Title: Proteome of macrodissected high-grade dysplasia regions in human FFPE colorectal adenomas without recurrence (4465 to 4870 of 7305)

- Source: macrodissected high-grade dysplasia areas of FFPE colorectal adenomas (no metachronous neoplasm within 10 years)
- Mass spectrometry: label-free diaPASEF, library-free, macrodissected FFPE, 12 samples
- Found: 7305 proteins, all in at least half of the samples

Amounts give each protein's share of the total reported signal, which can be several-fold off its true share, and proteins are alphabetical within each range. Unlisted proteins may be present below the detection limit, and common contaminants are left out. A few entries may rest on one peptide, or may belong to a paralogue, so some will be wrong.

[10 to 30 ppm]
Symbol,Name
AATF,Protein AATF
ABRACL,Costars family protein ABRACL
ABT1,Activator of basal transcription 1
ACOX2,Peroxisomal acyl-coenzyme A oxidase 2
ADAM9,Disintegrin and metalloproteinase domain-containing protein 9
AFG1L,AFG1-like ATPase
AFG2B,ATPase family gene 2 protein homolog B
AIFM2,Ferroptosis suppressor protein 1
AK6,Adenylate kinase isoenzyme 6
AKAP12,A-kinase anchor protein 12
ALDH1L2,Mitochondrial 10-formyltetrahydrofolate dehydrogenase
ALDH3A1,"Aldehyde dehydrogenase, dimeric NADP-preferring"
ALOX15,Polyunsaturated fatty acid lipoxygenase ALOX15
ANAPC1,Anaphase-promoting complex subunit 1
ANKRD17,Ankyrin repeat domain-containing protein 17
ANKS1A,Ankyrin repeat and SAM domain-containing protein 1A
ANO9,Anoctamin-9
AQP1,Aquaporin-1
ARHGAP30,Rho GTPase-activating protein 30
ARHGAP45,Rho GTPase-activating protein 45
ARHGAP5,Rho GTPase-activating protein 5
ARHGEF6,Rho guanine nucleotide exchange factor 6
ARID3A,AT-rich interactive domain-containing protein 3A
ARL6IP4,ADP-ribosylation factor-like protein 6-interacting protein 4
ARL6IP6,ADP-ribosylation factor-like protein 6-interacting protein 6
ARSD,Arylsulfatase D
ARVCF,Splicing regulator ARVCF
ASCC2,Activating signal cointegrator 1 complex subunit 2
ATP8A1,Phospholipid-transporting ATPase IA
B3GNT8,"UDP-GlcNAc:betaGal beta-1,3-N-acetylglucosaminyltransferase 8"
BABAM2,BRISC and BRCA1-A complex member 2
BAG1,BAG family molecular chaperone regulator 1
BICD2,Protein bicaudal D homolog 2
BICDL2,BICD family-like cargo adapter 2
BIN3,Bridging integrator 3
BIRC2,Baculoviral IAP repeat-containing protein 2
BLOC1S1,Biogenesis of lysosome-related organelles complex 1 subunit 1
BORCS6,BLOC-1-related complex subunit 6
BRD2,Bromodomain-containing protein 2
BRK1,Protein BRICK1
BSPRY,B box and SPRY domain-containing protein
BTD,Biotinidase
BTN2A1,Butyrophilin subfamily 2 member A1
C9orf40,Uncharacterized protein C9orf40
C9orf78,Splicing factor C9orf78
CA8,Carbonic anhydrase-related protein
CALCOCO1,Calcium-binding and coiled-coil domain-containing protein 1
CAMK2G,Calcium/calmodulin-dependent protein kinase type II subunit gamma
CARNMT1,Carnosine N-methyltransferase
CASKIN2,Caskin-2
CBL,E3 ubiquitin-protein ligase CBL
CBX8,Chromobox protein homolog 8
CCDC137,Coiled-coil domain-containing protein 137
CCDC18,Coiled-coil domain-containing protein 18
CCNYL1,Cyclin-Y-like protein 1
CD55,Complement decay-accelerating factor
CD5L,CD5 antigen-like
CDC40,Pre-mRNA-processing factor 17
CDH3,Cadherin-3
CENPB,Major centromere autoantigen B
CEP76,Centrosomal protein of 76 kDa
CFAP20,Cilia- and flagella-associated protein 20
CHD1,Chromodomain-helicase-DNA-binding protein 1
CHD1L,Chromodomain-helicase-DNA-binding protein 1-like
CLASP1,CLIP-associating protein 1
CLK3,Dual specificity protein kinase CLK3
CLPTM1L,Lipid scramblase CLPTM1L
CMC2,COX assembly mitochondrial protein 2 homolog
CMIP,C-Maf-inducing protein
CNPY4,Protein canopy homolog 4
COMMD3,COMM domain-containing protein 3
COX19,Cytochrome c oxidase assembly protein COX19
CPB2,Carboxypeptidase B2
CPS1,"Carbamoyl-phosphate synthase [ammonia], mitochondrial"
CRLF3,Cytokine receptor-like factor 3
CTSH,Pro-cathepsin H
CWC15,Spliceosome-associated protein CWC15 homolog
CWF19L1,CWF19-like protein 1
CYBA,Cytochrome b-245 light chain
CYBRD1,Plasma membrane ascorbate-dependent reductase CYBRD1
CYRIA,CYFIP-related Rac1 interactor A
DAB2,Disabled homolog 2
DCAF1,DDB1- and CUL4-associated factor 1
DCAF13,DDB1- and CUL4-associated factor 13
DDC,Aromatic-L-amino-acid decarboxylase
DDX10,Probable ATP-dependent RNA helicase DDX10
DENND4A,C-myc promoter-binding protein
DERL3,Derlin-3
DHTKD1,2-oxoadipate dehydrogenase complex component E1
DHX32,Putative pre-mRNA-splicing factor ATP-dependent RNA helicase DHX32
DICER1,Endoribonuclease Dicer
DIP2A,Disco-interacting protein 2 homolog A
DMAP1,DNA methyltransferase 1-associated protein 1
DOCK10,Dedicator of cytokinesis protein 10
DOCK5,Dedicator of cytokinesis protein 5
DOK2,Docking protein 2
DPF2,Zinc finger protein ubi-d4
DPT,Dermatopontin
DST,Dystonin
DUS3L,tRNA-dihydrouridine(47) synthase [NAD(P)(+)]-like
DYM,Dymeclin
ECE1,Endothelin-converting enzyme 1
ECHDC2,"Enoyl-CoA hydratase domain-containing protein 2, mitochondrial"
EED,Polycomb protein EED
EFNA1,Ephrin-A1
EFNB1,Ephrin-B1
ELF3,ETS-related transcription factor Elf-3
EMB,Embigin
EMC7,Endoplasmic reticulum membrane protein complex subunit 7
ENG,Endoglin
EPB41L4B,Band 4.1-like protein 4B
EPN2,Epsin-2
ERVK-9,Endogenous retrovirus group K member 9 Pol protein
EXOG,"Nuclease EXOG, mitochondrial"
F13A1,Coagulation factor XIII A chain
F8A1,40-kDa huntingtin-associated protein
FAM110C,Protein FAM110C
FAM3C,Protein FAM3C
FBXL19,F-box/LRR-repeat protein 19
FBXW9,F-box/WD repeat-containing protein 9
FECH,"Ferrochelatase, mitochondrial"
FGFR1OP2,FGFR1 oncogene partner 2
FILIP1L,Filamin A-interacting protein 1-like
FUT8,"Alpha-(1,6)-fucosyltransferase"
GALNS,N-acetylgalactosamine-6-sulfatase
GALNT6,Polypeptide N-acetylgalactosaminyltransferase 6
GCFC2,Intron Large complex component GCFC2
GGT5,Glutathione hydrolase 5 proenzyme
GID8,Glucose-induced degradation protein 8 homolog
GLYCTK,Glycerate kinase
GNAO1,Guanine nucleotide-binding protein G(o) subunit alpha
GNG10/DNAJC25,Guanine nucleotide-binding protein G(I)/G(S)/G(O) subunit gamma-10
GNG2,Guanine nucleotide-binding protein G(I)/G(S)/G(O) subunit gamma-2
GPATCH8,G patch domain-containing protein 8
GPCPD1,Glycerophosphocholine phosphodiesterase GPCPD1
GPR89A/GPR89B,Golgi pH regulator A
GPSM2,G-protein-signaling modulator 2
GSTM1,Glutathione S-transferase Mu 1
GTF2IRD1,General transcription factor II-I repeat domain-containing protein 1
GTF3C4,General transcription factor 3C polypeptide 4
GTPBP1,GTP-binding protein 1
GTPBP3,"5-taurinomethyluridine-[tRNA] synthase subunit GTPB3, mitochondrial"
GTPBP6,Putative GTP-binding protein 6
GTPBP8,GTP-binding protein 8
GTSE1,G2 and S phase-expressed protein 1
GUF1,"Translation factor GUF1, mitochondrial"
HAUS6,HAUS augmin-like complex subunit 6
HDDC3,"Guanosine-3',5'-bis(diphosphate) 3'-pyrophosphohydrolase MESH1"
HDHD2,Haloacid dehalogenase-like hydrolase domain-containing protein 2
HIP1,Huntingtin-interacting protein 1
HKDC1,Hexokinase HKDC1
HMBS,Porphobilinogen deaminase
HMGN5,High mobility group nucleosome-binding domain-containing protein 5
HNF1A,Hepatocyte nuclear factor 1-alpha
HNF4A,Hepatocyte nuclear factor 4-alpha
HRAS,GTPase HRas
IDI1,Isopentenyl-diphosphate Delta-isomerase 1
IFT88,Intraflagellar transport protein 88 homolog
IGLL5,Immunoglobulin lambda-like polypeptide 5
IGLV8-61,Immunoglobulin lambda variable 8-61
IKBIP,Inhibitor of nuclear factor kappa-B kinase-interacting protein
IL10RB,Interleukin-10 receptor subunit beta
IMP4,U3 small nucleolar ribonucleoprotein protein IMP4
IMPDH1,Inosine-5'-monophosphate dehydrogenase 1
INAVA,Innate immunity activator protein
INO80C,INO80 complex subunit C
INSR,Insulin receptor
INTS11,Integrator complex subunit 11
INTS6,Integrator complex subunit 6
IPO8,Importin-8
IRF2BP1,Interferon regulatory factor 2-binding protein 1
IRF2BPL,Probable E3 ubiquitin-protein ligase IRF2BPL
IRF6,Interferon regulatory factor 6
IRS1,Insulin receptor substrate 1
ITGB7,Integrin beta-7
ITPR2,"Inositol 1,4,5-trisphosphate-gated calcium channel ITPR2"
ITSN2,Intersectin-2
JADE2,E3 ubiquitin-protein ligase Jade-2
KAT2A,Histone acetyltransferase KAT2A
KBTBD2,Kelch repeat and BTB domain-containing protein 2
KCMF1,E3 ubiquitin-protein ligase KCMF1
KDM2B,Lysine-specific demethylase 2B
KHDRBS3,"KH domain-containing, RNA-binding, signal transduction-associated protein 3"
KIAA1143,Uncharacterized protein KIAA1143
KIF16B,Kinesin-like protein KIF16B
KIF21A,Kinesin-like protein KIF21A
KIF3B,Kinesin-like protein KIF3B
KIF4A,Chromosome-associated kinesin KIF4A
KLF16,Krueppel-like factor 16
KLF5,Krueppel-like factor 5
L1RE1,LINE-1 retrotransposable element ORF1 protein
LAMTOR4,Ragulator complex protein LAMTOR4
LAS1L,Ribosomal biogenesis protein LAS1L
LCP2,Lymphocyte cytosolic protein 2
LDLRAP1,Low density lipoprotein receptor adapter protein 1
LGALS8,Galectin-8
LIG3,DNA ligase 3
LMOD1,Leiomodin-1
LPA,Apolipoprotein(a)
LSM12,Protein LSM12
LST1,Leukocyte-specific transcript 1 protein
LUC7L,Putative RNA-binding protein Luc7-like 1
MAOB,Amine oxidase [flavin-containing] B
MAP1LC3B2/MAP1LC3B,Microtubule-associated protein 1 light chain 3 beta 2
MAP4K5,Mitogen-activated protein kinase kinase kinase kinase 5
MARCHF5,E3 ubiquitin-protein ligase MARCHF5
MARVELD2,MARVEL domain-containing protein 2
MATN2,Matrilin-2
MCM3AP,Germinal-center associated nuclear protein
MCRIP2,MAPK regulated corepressor interacting protein 2
MECP2,Methyl-CpG-binding protein 2
MED15,Mediator of RNA polymerase II transcription subunit 15
METTL1,tRNA (guanine-N(7)-)-methyltransferase
METTL9,Protein-L-histidine N-pros-methyltransferase
MFSD6,Major facilitator superfamily domain-containing protein 6
MGLL,Monoglyceride lipase
MGST3,"Glutathione S-transferase 3, mitochondrial"
MICALL1,MICAL-like protein 1
MIER1,Mesoderm induction early response protein 1
MINPP1,Multiple inositol polyphosphate phosphatase 1
MKI67,Proliferation marker protein Ki-67
MMP2,72 kDa type IV collagenase
MMP24OS,Protein MMP24OS
MORC2,ATPase MORC2
MPP7,MAGUK p55 subfamily member 7
MRM3,"rRNA methyltransferase 3, mitochondrial"
MRTO4,mRNA turnover protein 4 homolog
MSI2,RNA-binding protein Musashi homolog 2
MT-ND6,NADH-ubiquinone oxidoreductase chain 6
MTA1,Metastasis-associated protein MTA1
MTMR11,Myotubularin-related protein 11
MTMR14,"Phosphatidylinositol-3,5-bisphosphate 3-phosphatase MTMR14"
MTPAP,"Poly(A) RNA polymerase, mitochondrial"
MXRA7,Matrix-remodeling-associated protein 7
MYL4,Myosin light chain 4
MYO19,Unconventional myosin-XIX
MYORG,Myogenesis-regulating glycosidase
NAA16,"N-alpha-acetyltransferase 16, NatA auxiliary subunit"
NACA4P,Putative nascent polypeptide-associated complex subunit alpha-like protein
NCKAP1L,Nck-associated protein 1-like
NDC1,Nucleoporin NDC1
NDUFS6,"NADH dehydrogenase [ubiquinone] iron-sulfur protein 6, mitochondrial"
NEU1,Sialidase-1
NGEF,Ephexin-1
NIFK,MKI67 FHA domain-interacting nucleolar phosphoprotein
NLRX1,NLR family member X1
NMNAT3,Nicotinamide/nicotinic acid mononucleotide adenylyltransferase 3
NOL10,Nucleolar protein 10
NOL11,Nucleolar protein 11
NOL7,U3 small nucleolar RNA-associated protein NOL7
NOSIP,Nitric oxide synthase-interacting protein
NPNT,Nephronectin
NSMCE4A,Non-structural maintenance of chromosomes element 4 homolog A
NUDCD3,NudC domain-containing protein 3
NUDT12,NAD-capped RNA hydrolase NUDT12
NUDT18,8-oxo-dGDP phosphatase NUDT18
OARD1,ADP-ribose glycohydrolase OARD1
ODR4,Protein odr-4 homolog
OLFML3,Olfactomedin-like protein 3
OSBPL5,Oxysterol-binding protein-related protein 5
P4HA1,Prolyl 4-hydroxylase subunit alpha-1
P4HTM,Transmembrane prolyl 4-hydroxylase
PDSS1,All trans-polyprenyl-diphosphate synthase PDSS1
PET100,"Protein PET100 homolog, mitochondrial"
PEX14,Peroxisomal membrane protein PEX14
PFDN5,Prefoldin subunit 5
PFKFB4,"6-phosphofructo-2-kinase/fructose-2,6-bisphosphatase 4"
PHACTR2,Phosphatase and actin regulator 2
PHAX,Phosphorylated adapter RNA export protein
PHETA1,Sesquipedalian-1
PHF1,PHD finger protein 1
PHIP,PH-interacting protein
PHYKPL,5-phosphohydroxy-L-lysine phospho-lyase
PI4K2A,Phosphatidylinositol 4-kinase type 2-alpha
PICK1,PRKCA-binding protein
PITPNM1,Membrane-associated phosphatidylinositol transfer protein 1
PLCB4,"1-phosphatidylinositol 4,5-bisphosphate phosphodiesterase beta-4"
PLEKHA1,Pleckstrin homology domain-containing family A member 1
PLXNB1,Plexin-B1
PNO1,RNA-binding protein PNO1
POLR1B,DNA-directed RNA polymerase I subunit RPA2
POLR3C,DNA-directed RNA polymerase III subunit RPC3
POLRMT,"DNA-directed RNA polymerase, mitochondrial"
PPP1R10,Serine/threonine-protein phosphatase 1 regulatory subunit 10
PPP1R3D,Protein phosphatase 1 regulatory subunit 3D
PPP1R8,Nuclear inhibitor of protein phosphatase 1
PPP3CB,Serine/threonine-protein phosphatase 2B catalytic subunit beta isoform
PPP4R2,Serine/threonine-protein phosphatase 4 regulatory subunit 2
PPWD1,Peptidylprolyl isomerase domain and WD repeat-containing protein 1
PRELP,Prolargin
PRKG1,cGMP-dependent protein kinase 1
PROM1,Prominin-1
PRXL2A,Peroxiredoxin-like 2A
PTCD1,"Pentatricopeptide repeat-containing protein 1, mitochondrial"
PTK6,Protein-tyrosine kinase 6
PTPN9,Tyrosine-protein phosphatase non-receptor type 9
PURB,Transcriptional regulator protein Pur-beta
QKI,KH domain-containing RNA-binding protein QKI
RAB11FIP4,Rab11 family-interacting protein 4
RAI1,Retinoic acid-induced protein 1
RANBP9,Ran-binding protein 9
RASAL3,RAS protein activator like-3
RAVER2,Ribonucleoprotein PTB-binding 2
RBM5,RNA-binding protein 5
RCC1L,RCC1-like G exchanging factor-like protein
RCOR1,REST corepressor 1
REPIN1,DNA-binding protein REPIN1
RGL2,Ral guanine nucleotide dissociation stimulator-like 2
RGS10,Regulator of G-protein signaling 10
RHPN2,Rhophilin-2
RIDA,2-iminobutanoate/2-iminopropanoate deaminase
RNF149,E3 ubiquitin-protein ligase RNF149
RNF169,E3 ubiquitin-protein ligase RNF169
RNF20,E3 ubiquitin-protein ligase BRE1A
RNF214,RING finger protein 214
RPAP1,RNA polymerase II-associated protein 1
RPAP2,Putative RNA polymerase II subunit B1 CTD phosphatase RPAP2
RPL17,Large ribosomal subunit protein uL22
RPP25,Ribonuclease P protein subunit p25
RPP25L,Ribonuclease P protein subunit p25-like protein
RPS6KB1,Ribosomal protein S6 kinase beta-1
RRP1B,Ribosomal RNA processing protein 1 homolog B
RSF1,Remodeling and spacing factor 1
RUNX1,Runt-related transcription factor 1
SALL3,Sal-like protein 3
SBF2,Myotubularin-related protein 13
SDHAF4,"Succinate dehydrogenase assembly factor 4, mitochondrial"
SEPSECS,O-phosphoseryl-tRNA(Sec) selenium transferase
SERPINA4,Kallistatin
SHOC2,Leucine-rich repeat protein SHOC-2
SHROOM3,Protein Shroom3
SIRT2,NAD-dependent protein deacetylase sirtuin-2
SIRT3,"NAD-dependent protein deacetylase sirtuin-3, mitochondrial"
SLC12A4,Solute carrier family 12 member 4
SLC17A5,Sialin
SLC26A6,Solute carrier family 26 member 6
SLC37A4,Glucose-6-phosphate exchanger SLC37A4
SLC39A7,Zinc transporter SLC39A7
SMG8,Nonsense-mediated mRNA decay factor SMG8
SNX20,Sorting nexin-20
SORBS2,Sorbin and SH3 domain-containing protein 2
SPAG7,Sperm-associated antigen 7
SPG7,Mitochondrial inner membrane m-AAA protease component paraplegin
SPRYD7,SPRY domain-containing protein 7
SRGAP2,SLIT-ROBO Rho GTPase-activating protein 2
SSR3,Translocon-associated protein subunit gamma
ST3GAL4,"CMP-N-acetylneuraminate-beta-galactosamide-alpha-2,3-sialyltransferase 4"
STAG1,Cohesin subunit SA-1
STARD3NL,STARD3 N-terminal-like protein
STRIP1,Striatin-interacting protein 1
STX17,Syntaxin-17
STX6,Syntaxin-6
SUDS3,Sin3 histone deacetylase corepressor complex component SDS3
TAB1,TGF-beta-activated kinase 1 and MAP3K7-binding protein 1
TASOR,Protein TASOR
TBC1D2B,TBC1 domain family member 2B
TC2N,Tandem C2 domains nuclear protein
TCEAL5/TCEAL3,Transcription elongation factor A protein-like 5
TGFB1I1,Transforming growth factor beta-1-induced transcript 1 protein
THOC2,THO complex subunit 2
THSD4,Thrombospondin type-1 domain-containing protein 4
TIMM21,Mitochondrial import inner membrane translocase subunit Tim21
TIMM23,Mitochondrial import inner membrane translocase subunit Tim23
TIMMDC1,"Complex I assembly factor TIMMDC1, mitochondrial"
TMEM106B,Transmembrane protein 106B
TMEM126B,"Complex I assembly factor TMEM126B, mitochondrial"
TMEM201,Transmembrane protein 201
TMEM209,Transmembrane protein 209
TMEM65,Transmembrane protein 65
TMEM9,Proton-transporting V-type ATPase complex assembly regulator TMEM9
TNFAIP2,Tumor necrosis factor alpha-induced protein 2
TNS2,Tensin-2
TOMM5,Mitochondrial import receptor subunit TOM5 homolog
TOP3B,DNA topoisomerase 3-beta-1
TPPP3,Tubulin polymerization-promoting protein family member 3
TRAFD1,TRAF-type zinc finger domain-containing protein 1
TRAPPC8,Trafficking protein particle complex subunit 8
TRIM26,Tripartite motif-containing protein 26
TRIM5,Tripartite motif-containing protein 5
TRIM65,E3 ubiquitin-protein ligase TRIM65
TRMT1L,tRNA (guanine(27)-N(2))-dimethyltransferase
TUBB8,Tubulin beta-8 chain
TUBGCP4,Gamma-tubulin complex component 4
TYW5,tRNA wybutosine-synthesizing protein 5
UACA,Uveal autoantigen with coiled-coil domains and ankyrin repeats
UBIAD1,UbiA prenyltransferase domain-containing protein 1
UBR1,E3 ubiquitin-protein ligase UBR1
UBR3,E3 ubiquitin-protein ligase UBR3
UFSP2,Ufm1-specific protease 2
UHRF2,E3 ubiquitin-protein ligase UHRF2
UPP1,Uridine phosphorylase 1
URB1,Nucleolar pre-ribosomal-associated protein 1
URB2,Unhealthy ribosome biogenesis protein 2 homolog
USP48,Ubiquitin carboxyl-terminal hydrolase 48
USP54,Ubiquitin carboxyl-terminal hydrolase 54
VWA2,von Willebrand factor A domain-containing protein 2
WDR3,WD repeat-containing protein 3
WDR45B,WD repeat domain phosphoinositide-interacting protein 3
YTHDF1,YTH domain-containing family protein 1
ZDHHC13,Palmitoyltransferase ZDHHC13
ZGPAT,Zinc finger CCCH-type with G patch domain-containing protein
ZNF22,Zinc finger protein 22
ZNF318,Zinc finger protein 318
ZNF622,Cytoplasmic 60S subunit biogenesis factor ZNF622
ZNF687,Zinc finger protein 687
ZW10,Centromere/kinetochore protein zw10 homolog